## At4g29360 (Glucan endo-1,3-beta-glucosidase 12), Arabidopsis thaliana

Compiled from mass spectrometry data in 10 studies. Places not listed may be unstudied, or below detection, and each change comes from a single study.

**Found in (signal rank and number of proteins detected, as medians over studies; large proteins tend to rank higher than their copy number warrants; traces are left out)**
- whole plant — rank 2800 of 10000 (1 study)
- shoot — rank 2800 of 4800 (2 studies, 2100 to 3500)
- root — rank 3800 of 7800 (2 studies, 2500 to 5000)
- seed — rank 4200 of 7800 (1 study)
- seedling — rank 3900 of 6500 (2 studies, 3600 to 4200)

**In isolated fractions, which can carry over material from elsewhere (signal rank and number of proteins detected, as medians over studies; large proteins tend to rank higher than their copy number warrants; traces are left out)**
- cultured cells, clathrin-coated vesicles — rank 690 of 3400 (1 study)

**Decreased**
- imbibed (48 h) vs after-ripened seeds, monosomal fraction [seeds of Arabidopsis thaliana accession Cvi-0]: 2.8-fold (n=3)
- light-grown vs dark-grown [Arabidopsis thaliana cell suspension cultures]: quantified only in dark (n=4)